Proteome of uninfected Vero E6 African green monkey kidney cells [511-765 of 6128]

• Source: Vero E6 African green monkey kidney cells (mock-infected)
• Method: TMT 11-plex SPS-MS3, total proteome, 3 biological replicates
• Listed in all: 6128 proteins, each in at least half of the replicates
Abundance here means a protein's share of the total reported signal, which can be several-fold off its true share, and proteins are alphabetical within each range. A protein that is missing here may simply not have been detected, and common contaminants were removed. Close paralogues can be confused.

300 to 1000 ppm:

| gene name | protein id | protein name |
| --- | --- | --- |
| A0A0D9QYS5 | A0A0D9QYS5 | Rad60-SLD domain-containing protein |
| A0A0D9QZK8 | A0A0D9QZK8 | K Homology domain-containing protein |
| A0A0D9R7V8 | A0A0D9R7V8 | Large ribosomal subunit protein eL33 |
| A0A0D9RAA2 | A0A0D9RAA2 | Aldo_ket_red domain-containing protein |
| A0A0D9RBZ5 | A0A0D9RBZ5 | DnaJ homolog subfamily A member 1 |
| A0A0D9REB3 | A0A0D9REB3 | Glutathione hydrolase |
| A0A0D9REC3 | A0A0D9REC3 | Ig-like domain-containing protein |
| A0A0D9RER4 | A0A0D9RER4 | HMA domain-containing protein |
| A0A0D9RG34 | A0A0D9RG34 | RRM domain-containing protein |
| A0A0D9RL86 | A0A0D9RL86 | 60S ribosomal protein L4 |
| A0A0D9RQG6 | A0A0D9RQG6 | Argininosuccinate synthase |
| A0A0D9RRQ8 | A0A0D9RRQ8 | SURF6 domain-containing protein |
| A0A0D9RXB8 | A0A0D9RXB8 | K Homology domain-containing protein |
| A0A0D9S2X7 | A0A0D9S2X7 | Acetyltransferase component of pyruvate dehydrogenase complex |
| A0A0D9S574 | A0A0D9S574 | Farnesyl pyrophosphate synthase |
| A0A0D9S602 | A0A0D9S602 | Ribosomal_L28e domain-containing protein |
| A0A0D9S8E0 | A0A0D9S8E0 | Aldo_ket_red domain-containing protein |
| A0A0D9S9C5 | A0A0D9S9C5 | Protein S100 |
| A0A0D9S9I8 | A0A0D9S9I8 | 60S ribosomal protein L13 |
| A0A0D9SAE8 | A0A0D9SAE8 | SET nuclear proto-oncogene |
| A0A0D9SAS8 | A0A0D9SAS8 | Small ubiquitin-related modifier |
| A0A0D9SB30 | A0A0D9SB30 | UBIQUITIN_CONJUGAT_2 domain-containing protein |
| A0A0D9SD09 | A0A0D9SD09 | Histone H4 |
| A0A0D9SD81 | A0A0D9SD81 | Heat shock protein family A (Hsp70) member 1B |
| AARS | A0A0D9QWS4 | Alanyl-tRNA synthetase |
| ACACA | A0A0D9R188 | Acetyl-CoA carboxylase alpha |
| AGPS | A0A0D9RPD5 | Alkylglycerone-phosphate synthase |
| AHCYL1 | A0A0D9S6H9 | Adenosylhomocysteinase like 1 |
| AIP | A0A0D9R8H2 | Peptidylprolyl isomerase |
| AK3 | A0A0D9R8W5 | GTP:AMP phosphotransferase AK3, mitochondrial |
| AKAP13 | A0A0D9RXC2 | A-kinase anchoring protein 13 |
| ALDH3A2 | A0A0D9R678 | Aldehyde dehydrogenase |
| ALDH7A1 | A0A0D9RPV6 | Aldehyde dehydrogenase 7 family member A1 |
| ANP32B | A0A0D9REY3 | Acidic nuclear phosphoprotein 32 family member B |
| AQR | A0A0D9R489 | RNA helicase aquarius |
| ARHGDIA | A0A0D9S4M8 | Rho GDP dissociation inhibitor alpha |
| ARL6IP5 | A0A0D9RGU3 | PRA1 family protein |
| ARPC4 | A0A0D9RDV7 | Actin-related protein 2/3 complex subunit 4 |
| ASL | A0A0D9S0B2 | Argininosuccinate lyase |
| ATP6V1B2 | A0A0D9RVV5 | Vacuolar proton pump subunit B |
| ATP6V1H | A0A0D9RQC5 | V-type proton ATPase subunit H |
| BCLAF1 | A0A0D9RWB7 | BCL2 associated transcription factor 1 |
| CALD1 | A0A0D9RA00 | Caldesmon 1 |
| CALU | A0A0D9RCF2 | Calumenin |
| CAMK2B | A0A0D9RSU7 | Calcium/calmodulin dependent protein kinase II beta |
| CAPN2 | A0A0D9RUD1 | Calpain 2 |
| CBR1 | A0A0D9R8K5 | Carbonyl reductase 1 |
| CCDC58 | A0A0D9R4W2 | Coiled-coil domain containing 58 |
| CDC5L | A0A0D9RJ55 | Cell division cycle 5 like |
| CHCHD6 | A0A0D9R708 | MICOS complex subunit |
| CHMP4B | A0A0D9RIG4 | Charged multivesicular body protein 4B |
| CISD1 | A0A0D9R4L5 | CDGSH iron sulfur domain 1 |
| CISD2 | A0A0D9QVL4 | CDGSH iron sulfur domain 2 |
| CLIP1 | A0A0D9S4W6 | CAP-Gly domain containing linker protein 1 |
| CLPX | A0A0D9RK02 | Caseinolytic mitochondrial matrix peptidase chaperone subunit |
| CNBP | A0A0D9R8Y5 | CCHC-type zinc finger nucleic acid binding protein |
| COPB2 | A0A0D9RFH5 | Coatomer protein complex subunit beta 2 |
| COX4I1 | A0A0D9S208 | Cytochrome c oxidase subunit 4I1 |
| COX5B | A0A0D9RXI1 | Cytochrome c oxidase subunit 5B |
| CRYZ | A0A0D9S6Z3 | Crystallin zeta |
| CSNK2B | A0A0D9R896 | Casein kinase II subunit beta |
| CTSB | A0A0D9RWL1 | Cathepsin B |
| CUL2 | A0A0D9RG37 | Cullin 2 |
| CUL3 | A0A0D9R5T3 | Cullin 3 |
| CYP51A1 | A0A0D9RJE4 | Cytochrome P450 family 51 subfamily A member 1 |
| DCTN1 | A0A0D9RSQ4 | CAP-Gly domain-containing protein |
| DDAH2 | A0A0D9R8J6 | Dimethylarginine dimethylaminohydrolase 2 |
| DGKA | A0A0D9QZ14 | Diacylglycerol kinase |
| DIS3 | A0A0D9RYF5 | DIS3 homolog, exosome endoribonuclease and 3'-5' exoribonuclease |
| DNAJB1 | A0A0D9R1Y1 | DnaJ heat shock protein family (Hsp40) member B1 |
| DRG1 | A0A0D9R8P6 | Developmentally regulated GTP binding protein 1 |
| DST | A0A0D9RLP2 | Dystonin |
| ECHDC1 | A0A0D9RV14 | Ethylmalonyl-CoA decarboxylase 1 |
| EED | A0A0D9QUI7 | Embryonic ectoderm development |
| EEF1A2 | A0A0D9RV06 | Elongation factor 1-alpha |
| EHD1 | A0A0D9R4X7 | EH domain containing 1 |
| EIF1AX | A0A0D9RPZ5 | Eukaryotic translation initiation factor 1A X-linked |
| EIF2B1 | A0A0D9S538 | Eukaryotic translation initiation factor 2B subunit alpha |
| EIF2S1 | A0A0D9RLK1 | Eukaryotic translation initiation factor 2 subunit alpha |
| EIF3G | A0A0D9R4W4 | Eukaryotic translation initiation factor 3 subunit G |
| EIF5A | A0A0D9RHD1 | eIF-5a domain-containing protein |
| ELOC | A0A0D9RM37 | Elongin C |
| EML4 | A0A0D9RJB8 | EMAP like 4 |
| ENAH | A0A0D9RUQ9 | ENAH actin regulator |
| ENY2 | A0A0D9RGV8 | Transcription and mRNA export factor ENY2 |
| EPB41L3 | A0A0D9RYC3 | Erythrocyte membrane protein band 4.1 like 3 |
| EPHA7 | A0A0D9RXG4 | EPH receptor A7 |
| ERC1 | A0A0D9RGW0 | ELKS/RAB6-interacting/CAST family member 1 |
| ESD | A0A0D9RYT5 | S-formylglutathione hydrolase |
| EWSR1 | A0A0D9RBS5 | EWS RNA binding protein 1 |
| FKBP11 | A0A0D9R1N6 | Peptidylprolyl isomerase |
| FSTL1 | A0A0D9R473 | Follistatin like 1 |
| FUBP1 | A0A0D9S6X7 | Far upstream element binding protein 1 |
| FXR1 | A0A0D9RL59 | FMR1 autosomal homolog 1 |
| GANAB | A0A0D9R2T1 | Glucosidase II alpha subunit |
| GBA | A0A0D9S589 | Glucosylceramidase |
| GLRX5 | A0A0D9RE23 | Glutaredoxin 5 |
| GMPR2 | A0A0D9RTU7 | GMP reductase |
| GMPS | A0A0D9RHX0 | Guanine monophosphate synthase |
| GNAI2 | A0A0D9RPC3 | G protein subunit alpha i2 |
| GOLGA4 | A0A0D9RNW4 | Golgin A4 |
| GSTM4 | A0A0D9S6I5 | Glutathione S-transferase mu 4 |
| HIST1H1E | A0A0D9SCL3 | Histone cluster 1 H1 family member e |
| HIST1H3A | A0A0D9SCL0 | Histone H3 |
| HMGA1 | A0A0D9RBN4 | High mobility group AT-hook 1 |
| HMGCL | A0A0D9S885 | 3-hydroxy-3-methylglutaryl-CoA lyase |
| HNRNPC | A0A0D9RVK4 | Heterogeneous nuclear ribonucleoprotein C (C1/C2) |
| HNRNPK | A0A0D9R5A7 | Heterogeneous nuclear ribonucleoprotein K |
| HPRT1 | A0A0D9R5X8 | Hypoxanthine phosphoribosyltransferase 1 |
| HSD17B10 | A0A0D9RJE2 | Hydroxysteroid 17-beta dehydrogenase 10 |
| HSPA14 | A0A0D9RKU9 | Heat shock protein family A (Hsp70) member 14 |
| HSPG2 | A0A0D9S8B1 | Heparan sulfate proteoglycan 2 |
| HSPH1 | A0A0D9RZC5 | Heat shock protein family H (Hsp110) member 1 |
| HTATSF1 | A0A0D9R578 | HIV-1 Tat specific factor 1 |
| IKBIP | A0A0D9S0Y1 | IKBKB interacting protein |
| ILK | A0A0D9QWF6 | Integrin linked kinase |
| IMPAD1 | A0A0D9RPY1 | Inositol monophosphatase domain containing 1 |
| KARS | A0A0D9QUJ7 | Lysine--tRNA ligase |
| KHDRBS1 | A0A0D9S7Y1 | KH RNA binding domain containing, signal transduction associated 1 |
| KIF11 | A0A0D9R2K0 | Kinesin family member 11 |
| KLC1 | A0A0D9RC21 | Kinesin light chain 1 |
| KPNA3 | A0A0D9RYP1 | Importin subunit alpha |
| LACTB2 | A0A0D9RMY9 | Lactamase beta 2 |
| LAMB1 | A0A0D9RFW2 | Laminin subunit beta 1 |
| LAMP1 | A0A0D9RXY1 | Lysosomal associated membrane protein 1 |
| LARP7 | A0A0D9QUY7 | La ribonucleoprotein domain family member 7 |
| LGMN | A0A0D9RFR3 | Legumain |
| LMNB1 | A0A0D9RPS0 | Lamin B1 |
| LRRC47 | A0A0D9S8U1 | Leucine rich repeat containing 47 |
| MECP2 | A0A0D9R395 | Methyl-CpG-binding protein 2 |
| MRPL11 | A0A0D9R790 | Mitochondrial ribosomal protein L11 |
| MRPL3 | A0A0D9RDQ0 | Mitochondrial ribosomal protein L3 |
| MRPL58 | A0A0D9QX98 | Mitochondrial ribosomal protein L58 |
| MYO1E | A0A0D9RHY8 | Myosin IE |
| NAA25 | A0A0D9S3U1 | N(alpha)-acetyltransferase 25, NatB auxiliary subunit |
| NAA50 | A0A0D9R388 | N(alpha)-acetyltransferase 50, NatE catalytic subunit |
| NAPA | A0A0D9S2L0 | NSF attachment protein alpha |
| NCAPD2 | A0A0D9RDT3 | Condensin complex subunit 1 |
| NDUFA10 | A0A0D9R0Z4 | NADH dehydrogenase [ubiquinone] 1 alpha subcomplex subunit 10, mitochondrial |
| NDUFB5 | A0A0D9RKU1 | NADH:ubiquinone oxidoreductase subunit B5 |
| NEFH | A0A0D9RBE3 | Neurofilament heavy |
| NIBAN1 | A0A0D9RK90 | Niban apoptosis regulator 1 |
| NMD3 | A0A0D9RIS9 | 60S ribosomal export protein NMD3 |
| NNT | A0A0D9RW15 | Nicotinamide nucleotide transhydrogenase |
| NSUN2 | A0A0D9RXN5 | NOP2/Sun RNA methyltransferase 2 |
| NUCB2 | A0A0D9QXP0 | Nucleobindin 2 |
| NUDT5 | A0A0D9RLG0 | Nudix hydrolase 5 |
| NUP205 | A0A0D9R9N9 | Nucleoporin 205 |
| NUP98 | A0A0D9QW51 | Nucleoporin 98 |
| NUSAP1 | A0A0D9R5R1 | Nucleolar and spindle associated protein 1 |
| OGDH | A0A0D9RT06 | Oxoglutarate dehydrogenase |
| OLA1 | A0A0D9RQA0 | Obg like ATPase 1 |
| P4HA1 | A0A0D9R8E6 | Prolyl 4-hydroxylase subunit alpha 1 |
| PACSIN2 | A0A0D9QZZ5 | Protein kinase C and casein kinase substrate in neurons 2 |
| PARVA | A0A0D9QXB3 | Parvin alpha |
| PC | A0A0D9R7U5 | Pyruvate carboxylase |
| PDHB | A0A0D9RIA4 | Pyruvate dehydrogenase E1 component subunit beta |
| PEG10 | A0A0D9SCP1 | Paternally expressed 10 |
| PES1 | A0A0D9RA18 | Pescadillo homolog |
| PFKP | A0A0D9RNE3 | ATP-dependent 6-phosphofructokinase |
| PGM1 | A0A0D9S732 | Phosphoglucomutase 1 |
| PGM2 | A0A0D9RWA7 | Phosphoglucomutase 2 |
| PLRG1 | A0A0D9S1N3 | Pleiotropic regulator 1 |
| PNPT1 | A0A0D9RP20 | Polyribonucleotide nucleotidyltransferase 1 |
| POGLUT2 | A0A0D9RY22 | Protein O-glucosyltransferase 2 |
| PPIH | A0A0D9S7K8 | Peptidyl-prolyl cis-trans isomerase |
| PPP4C | A0A0D9R1H7 | Serine/threonine-protein phosphatase |
| PPP5C | A0A0D9S291 | Serine/threonine-protein phosphatase |
| PPP6R3 | A0A0D9R9G9 | Protein phosphatase 6 regulatory subunit 3 |
| PPWD1 | A0A0D9RTT6 | Peptidylprolyl isomerase domain and WD repeat containing 1 |
| PREPL | A0A0D9RLJ3 | Prolyl endopeptidase like |
| PRMT5 | A0A0D9RUB4 | Protein arginine N-methyltransferase 5 |
| PRPF8 | A0A0D9RN81 | Pre-mRNA processing factor 8 |
| PSMA2 | A0A0D9RS97 | Proteasome subunit alpha type |
| PSMA7 | A0A0D9RT77 | Proteasome subunit alpha type |
| PSMD3 | A0A0D9S360 | Proteasome 26S subunit, non-ATPase 3 |
| PSMD6 | A0A0D9RHR4 | Proteasome 26S subunit, non-ATPase 6 |
| PSMD8 | A0A0D9QVP1 | Proteasome 26S subunit, non-ATPase 8 |
| PSME1 | A0A0D9RUF7 | Proteasome activator subunit 1 |
| PTER | A0A0D9RK17 | Phosphotriesterase related |
| PYGB | A0A0D9S0C3 | Alpha-1,4 glucan phosphorylase |
| RAB11B | A0A0D9R6P7 | RAB11B, member RAS oncogene family |
| RAB13 | A0A0D9S5J3 | Ras-related protein Rab-13 |
| RAB2B | A0A0D9RVA5 | RAB2B, member RAS oncogene family |
| RCC2 | A0A0D9S8F2 | Regulator of chromosome condensation 2 |
| RDX | A0A0D9S2M1 | Radixin |
| RNH1 | A0A0D9RF66 | Ribonuclease/angiogenin inhibitor 1 |
| RPA1 | A0A0D9RMZ0 | Replication protein A subunit |
| RPL18A | A0A0D9QZI9 | 60S ribosomal protein L18a |
| RPL23 | A0A0D9S3E8 | Large ribosomal subunit protein uL14 |
| RPL9 | A0A0D9RWJ3 | Ribosomal protein L9 |
| RPS8 | A0A0D9S7H2 | 40S ribosomal protein S8 |
| RRM2 | A0A0D9R4B4 | Ribonucleotide reductase regulatory subunit M2 |
| RTF2 | A0A0D9RSC7 | Replication termination factor 2 |
| S100A4 | A0A0D9S5N9 | Protein S100 |
| SAR1B | A0A0D9RMA3 | Secretion associated Ras related GTPase 1B |
| SBDS | A0A0D9S0A2 | SBDS ribosome maturation factor |
| SCP2 | A0A0D9S792 | Sterol carrier protein 2 |
| SDC2 | A0A0D9RIY7 | Syndecan |
| SDHB | A0A0D9S8F8 | Succinate dehydrogenase [ubiquinone] iron-sulfur subunit, mitochondrial |
| SEC24C | A0A0D9R977 | SEC24 homolog C, COPII coat complex component |
| SEC62 | A0A0D9RJR1 | SEC62 homolog, preprotein translocation factor |
| SF3B3 | A0A0D9QWH4 | Splicing factor 3b subunit 3 |
| SFN | A0A0D9S918 | Stratifin |
| SH3GLB1 | A0A0D9S6U4 | SH3 domain containing GRB2 like, endophilin B1 |
| SIN3A | A0A0D9RPV0 | SIN3 transcription regulator family member A |
| SLC9A3R1 | A0A0D9QX56 | Na(+)/H(+) exchange regulatory cofactor NHE-RF |
| SMARCC1 | A0A0D9RTW5 | SWI/SNF related, matrix associated, actin dependent regulator of chromatin subfamily c member 1 |
| SNRPA1 | A0A0D9RWA2 | Small nuclear ribonucleoprotein polypeptide A' |
| SNU13 | A0A0D9R0E9 | Ribonucloprotein |
| SNX3 | A0A0D9RRL9 | Sorting nexin 3 |
| SRBD1 | A0A0D9RLM4 | S1 RNA binding domain 1 |
| SRRM2 | A0A0D9RDA8 | Serine/arginine repetitive matrix 2 |
| SSR4 | A0A0D9R3H4 | Signal sequence receptor subunit 4 |
| STMN1 | A0A0D9S860 | Stathmin |
| STT3A | A0A0D9S4F1 | STT3 oligosaccharyltransferase complex catalytic subunit A |
| SYAP1 | A0A0D9RQN2 | Synapse associated protein 1 |
| TARS2 | A0A0D9RZQ5 | Threonyl-tRNA synthetase 2, mitochondrial |
| TBL1X | A0A0D9RS51 | Transducin beta like 1 X-linked |
| TCEAL4 | A0A0D9RAT1 | Transcription elongation factor A like 4 |
| TECR | A0A0D9R1X6 | Trans-2,3-enoyl-CoA reductase |
| TFG | A0A0D9R1A3 | Trafficking from ER to golgi regulator |
| THOC2 | A0A0D9S0F5 | THO complex 2 |
| TJP1 | A0A0D9R350 | Tight junction protein 1 |
| TMEM43 | A0A0D9RAN4 | Transmembrane protein 43 |
| TMOD3 | A0A0D9RG02 | Tropomodulin 3 |
| TNKS1BP1 | A0A0D9R0V0 | Tankyrase 1 binding protein 1 |
| TOP2A | A0A0D9S316 | DNA topoisomerase 2 |
| TP53BP2 | A0A0D9RUD9 | Tumor protein p53 binding protein 2 |
| TPM4 | A0A0D9R0F7 | Tropomyosin 4 |
| TPR | A0A0D9RLG8 | Translocated promoter region, nuclear basket protein |
| TRA2B | A0A0D9RNI1 | Transformer 2 beta homolog |
| TRIP12 | A0A0D9R3W4 | Thyroid hormone receptor interactor 12 |
| TRIR | A0A0D9R2N9 | Telomerase RNA component interacting RNase |
| TSN | A0A0D9RVY0 | Translin |
| TUFM | A0A0D9R1W7 | Elongation factor Tu |
| U2SURP | A0A0D9RFZ0 | U2 snRNP associated SURP domain containing |
| UAP1 | A0A0D9S363 | UDP-N-acetylglucosamine pyrophosphorylase 1 |
| UBL4A | A0A0D9R340 | Ubiquitin like 4A |
| UBTF | A0A0D9S101 | Upstream binding transcription factor |
| UFL1 | A0A0D9RPQ9 | UFM1 specific ligase 1 |
| UPP1 | A0A0D9RTG7 | Uridine phosphorylase |
| UQCRC2 | A0A0D9R493 | Ubiquinol-cytochrome c reductase core protein 2 |
| UQCRQ | A0A0D9RML3 | Ubiquinol-cytochrome c reductase complex III subunit VII |
| USP7 | A0A0D9R8K0 | Ubiquitin specific peptidase 7 |
| UTP6 | A0A0D9R2P1 | UTP6 small subunit processome component |
| VDAC2 | A0A0D9R9R9 | Voltage dependent anion channel 2 |
| WBP11 | A0A0D9R7R6 | WW domain binding protein 11 |
| WDR91 | A0A0D9R9V3 | WD repeat domain 91 |
| WFS1 | A0A0D9RUA7 | Wolframin ER transmembrane glycoprotein |
| XPO7 | A0A0D9RVL3 | Exportin 7 |
| XRN2 | A0A0D9RFB4 | 5'-3' exoribonuclease |
| YKT6 | A0A0D9RSU0 | YKT6 v-SNARE homolog |
| YWHAB | A0A0D9RP06 | Tyrosine 3-monooxygenase/tryptophan 5-monooxygenase activation protein beta |
| ZC3HAV1 | A0A0D9R833 | Poly [ADP-ribose] polymerase |